# Grap, GRB2-related adapter protein, Mus musculus

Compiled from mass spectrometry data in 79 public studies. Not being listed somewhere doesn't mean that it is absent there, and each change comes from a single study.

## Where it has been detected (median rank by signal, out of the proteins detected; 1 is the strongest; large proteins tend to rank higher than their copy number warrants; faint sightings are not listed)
• activated B cells — #840 of 7800 (2 studies, 700 to 960)
• marginal zone B cells — #1100 of 4900 (1 study)
• splenic marginal zone B cells — #1100 of 4900 (1 study)
• CD4+ T cells — #2100 of 7100 (7 studies, 1000 to 3300)
• B cells — #2000 of 6000 (3 studies, 1800 to 3700)
• activated CD4+ T cells — #1900 of 4600 (2 studies, 1200 to 2600)
• spleen B cells — #2200 of 5900 (2 studies, 1900 to 2500)
• subcutaneous adipose tissue — #2700 of 8700 (1 study)
• glomerulus — #2600 of 7400 (2 studies, 1100 to 4100)
• glomeruli — #3100 of 9700 (1 study)
• microglia — #2700 of 6100 (8 studies, middle half 2200 to 3400)
• liver sinusoidal endothelial cells — #2900 of 6500 (1 study)
• glomerular endothelial cells — #2200 of 4000 (1 study)
• CD8+ T cells — #3000 of 6700 (11 studies, middle half 2400 to 3300)
• naive CD4+ T cells — #2400 of 4200 (2 studies, 1900 to 2900)
• γδT17 cells — #3000 of 6100 (1 study)
• T cells — #3300 of 7400 (1 study)
• spleen T cells — #2200 of 3300 (1 study)
• liver endothelial cells — #2500 of 4100 (1 study)
• kidney glomerulus — #3700 of 8800 (1 study)
• IMG microglial cells — #3600 of 8100 (1 study)
• visceral adipose tissue — #3700 of 8700 (1 study)
• lung — #3400 of 6800 (10 studies, middle half 2700 to 4300)
• T-cell blasts — #2700 of 4100 (1 study)
• Th2 cells — #3500 of 7200 (2 studies, 3000 to 4100)
• spleen — #3500 of 7100 (6 studies, 1700 to 5800)
• activated splenocytes — #3000 of 5000 (1 study)
• thymus — #3200 of 5700 (2 studies, 2400 to 4000)
• brown adipose tissue — #4100 of 7900 (1 study)
• lung tumor — #3600 of 5500 (1 study)
• bEnd.3 cells — #3700 of 5600 (1 study)
• lymph node T cells — #4200 of 7000 (1 study)
• cytotoxic T cells — #4100 of 6700 (4 studies, 2800 to 4300)
• brain endothelial cells — #4100 of 6400 (2 studies, 3600 to 4500)
• Th17 cells — #4200 of 6000 (1 study)

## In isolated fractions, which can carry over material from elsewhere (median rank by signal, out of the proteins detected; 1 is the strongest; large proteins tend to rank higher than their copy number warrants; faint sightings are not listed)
• brain microvessels, microvascular fragments — #1600 of 9100 (1 study)

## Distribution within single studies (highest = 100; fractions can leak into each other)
• microglia 100, cultured microglia 4

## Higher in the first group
• LPS + IL-4 stimulation vs naive [primary B cells from mouse lymph nodes, activated in culture]: 2.7× (n=3)
• activated vs naive [primary B cells from mouse lymph nodes]: 2.6× (n=3)
• LPS and IL-4 (24 h) vs naive [CD19+ B cells sorted from lymph nodes of adult C57BL/6 mice]: 2.1× (n=3)
• Wnt5a/Wnt5b double knockout vs wild type, both given DSS [blood neutrophils from adult mice with DSS-induced colitis]: 5.6× (n=3)
• GATA-2 -77 enhancer mutant vs wild type [FACS-sorted blood progenitor cells from mice]: 2.6× (n=3)
• Compound 27 Elovl1 inhibitor (5 days) vs vehicle [cytoplasmic fraction of bone marrow cells from INR leukemic mice co-cultured with bone marrow endothelial cells]: 1.8× (n=3)
• CD3/CD28 activation for 24 h vs non-stimulated, empty vector [primary CD4+ T cells from mice transduced with an empty vector]: 1.9× (n=4)
• CD3/CD28 activation for 48 h vs non-stimulated, empty vector [primary CD4+ T cells from mice transduced with an empty vector]: 1.6× (n=4)
• LPS (24 h) vs untreated, in wild type cells [immortalized adult-derived mouse microglial (IMG) cells]: 2.6× (n=3)
• LPS (24 h) vs untreated, in Kdm5b knockout cells [immortalized adult-derived mouse microglial (IMG) cells]: 2.5× (n=3)
• poly(I:C) (10 µg/ml, 24 h) vs untrained [macrophages differentiated in culture from mouse Hoxb8 progenitors with M-CSF]: 1.8× (n=4)
• 4 weeks vs 1 week of age [spleen of C57BL/6J mice]: 3.1× (n=10)

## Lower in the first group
• MYCi361 vs untreated, both activated [primary B cells from mouse lymph nodes]: 1.5× (n=3)
• TLR9 ligand added vs none, in wild-type B cells stimulated with anti-IgM and anti-CD40 [splenic CD23+ B cells from mice, purified and stimulated in vitro]: 1.7× (n=4)
• TLR9 ligand added vs none, in Rock1 knockout B cells stimulated with anti-IgM and anti-CD40 [splenic CD23+ B cells from mice, purified and stimulated in vitro]: 1.6× (n=4)
• FOXK1 overexpression vs empty vector, both activated with CD3/CD28 for 48 h [primary CD4+ T cells from mice transduced with a Foxk1 vector vs primary CD4+ T cells from mice transduced with an empty vector]: 1.6× (n=4)
• Ant2 knockout vs wild type [CD8 T cells from spleen of mice]: quantified only in Wild type (n=5)
• cycloheximide vs none, during 4.5 h anti-CD3 restimulation, wild type [in vitro activated cytotoxic T lymphocytes from mouse, maintained in IL-2]: 1.8× (n=4)
• cycloheximide vs none, during 4.5 h anti-CD3 restimulation, Usp30 knockout [in vitro activated cytotoxic T lymphocytes from mouse, maintained in IL-2]: 1.6× (n=4)
• APP NL-G-F knock-in vs wild type, 6 months old [CD11b-positive microglia isolated from cerebrum of mice]: 1.8× (n=3)
• APP NL-G-F knock-in vs wild type, 12 months old [CD11b-positive microglia isolated from cerebrum of mice]: 3.4× (n=3)

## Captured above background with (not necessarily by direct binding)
• Cblb-OST pull-down vs wild-type untagged control, 30 s stimulation [Strep-Tactin pull-downs from short-term expanded primary mouse CD4+ T cells]: quantified only in Cblb 30 s (n=4)
• Cblb-OST pull-down vs wild-type untagged control, 120 s stimulation [Strep-Tactin pull-downs from short-term expanded primary mouse CD4+ T cells]: quantified only in Cblb 120 s (n=4)
• Cblb-OST pull-down vs wild-type untagged control, 300 s stimulation [Strep-Tactin pull-downs from short-term expanded primary mouse CD4+ T cells]: 180× (n=4)

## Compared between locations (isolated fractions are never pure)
• lung vs liver, ZT7 [Mus musculus nuclear extract]: 8.4× higher (n=3)
• mesangial cells vs endothelial cells [Mus musculus]: 2.5× lower (n=5)
• podocytes vs endothelial cells [Mus musculus]: quantified only in endothelial (n=5)
• TIS vs parental cell lysate [Mus musculus T-cell blasts]: 4.8× higher (n=3)
• thymus vs spleen [Mus musculus]: 1.6× lower (n=3)